CTHT_0048920 (Importin N-terminal domain-containing protein) in Chaetomium thermophilum [G0SB52]

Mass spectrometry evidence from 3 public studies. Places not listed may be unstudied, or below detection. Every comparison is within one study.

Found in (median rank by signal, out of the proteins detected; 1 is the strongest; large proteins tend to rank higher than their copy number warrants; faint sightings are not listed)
cultured cells; no. 470 of 5000 (1 study)
mycelium; no. 1100 of 3700 (1 study)

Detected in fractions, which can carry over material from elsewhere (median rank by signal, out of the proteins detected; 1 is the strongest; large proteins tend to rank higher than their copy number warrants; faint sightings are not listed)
cultured cells, high-molecular-weight SEC fractions; no. 530 of 3000 (1 study)